TG 20:0_32:4

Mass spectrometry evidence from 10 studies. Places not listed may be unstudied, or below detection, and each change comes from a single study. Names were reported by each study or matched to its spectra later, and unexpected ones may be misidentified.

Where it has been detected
blood plasma (Homo sapiens)	4 studies
blood serum (Homo sapiens)	1 study
umbilical cord blood plasma (Homo sapiens)	1 study
blood plasma (Mus musculus)	1 study
liver (Mus musculus)	1 study
white adipose tissue (Myotis lucifugus)	1 study

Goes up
long-chain triglyceride ketogenic diet vs control diet [plasma of mice bearing A375 human melanoma xenografts]: 3.7x (n=11)
LCT-MCT ketogenic diet vs control diet [plasma of mice bearing A375 human melanoma xenografts]: 3.2x (n=10)
long-chain triglyceride ketogenic diet vs control diet [plasma of mice bearing WM3000 human melanoma xenografts]: 5x (n=12)
LCT-MCT ketogenic diet vs control diet [plasma of mice bearing WM3000 human melanoma xenografts]: 4.4x (n=12)
TLR3 ligand (48 h) vs no ligand, both preloaded with acetylated LDL [bone marrow-derived macrophages from male C57BL/6J mice]: 3.9x (n=4)
TLR4 ligand (48 h) vs no ligand, both preloaded with acetylated LDL [bone marrow-derived macrophages from male C57BL/6J mice]: 12x (n=4)
TLR7 ligand (48 h) vs no ligand, both preloaded with acetylated LDL [bone marrow-derived macrophages from male C57BL/6J mice]: 7.6x (n=4)
TLR9 ligand (48 h) vs no ligand, both preloaded with acetylated LDL [bone marrow-derived macrophages from male C57BL/6J mice]: 2x (n=4)

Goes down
chronic 10% CCl4 vs olive oil control [liver of adult male mice]: 1.5x (n=6)